**rga9 Probable Rho-GTPase-activating protein 9 in Schizosaccharomyces pombe [Q9UUJ3]**

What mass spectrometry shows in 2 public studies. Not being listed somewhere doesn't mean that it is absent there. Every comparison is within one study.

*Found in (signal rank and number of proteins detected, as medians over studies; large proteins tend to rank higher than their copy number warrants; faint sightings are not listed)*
  cultured cells; no. 2400 of 3600 (1 study)

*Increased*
  phosphate-free medium for 4 h vs before starvation, in Schizosaccharomyces pombe whole-cell lysates: 1.3-fold
  phosphate-free medium for 8 h vs before starvation, in Schizosaccharomyces pombe whole-cell lysates: 1.3-fold